ELAVL1 ELAV-like protein in Canis lupus [F1PSC4]

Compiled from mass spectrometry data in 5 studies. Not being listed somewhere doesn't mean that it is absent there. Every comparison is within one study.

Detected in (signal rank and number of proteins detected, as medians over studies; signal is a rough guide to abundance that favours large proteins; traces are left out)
* endothelial colony-forming cells — rank 510 of 7200 (1 study)
* SI-6 cells (Canis lupus familiaris with Influenza A virus) — rank 230 of 1300 (1 study)
* MDCK cells (Canis lupus familiaris with Influenza A virus) — rank 280 of 1300 (1 study)
* mammary tumor — rank 480 of 2000 (1 study)

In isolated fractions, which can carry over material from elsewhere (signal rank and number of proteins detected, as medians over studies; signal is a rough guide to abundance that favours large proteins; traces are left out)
* dog uterine stromal cells, extracellular vesicles — rank 450 of 2200 (1 study)
* jejunum, mucus — rank 590 of 3500 (1 study)
* duodenum, mucus — rank 680 of 3300 (1 study)
* ileum, mucus — rank 780 of 3100 (1 study)
* distal colon, mucus — rank 920 of 3600 (1 study)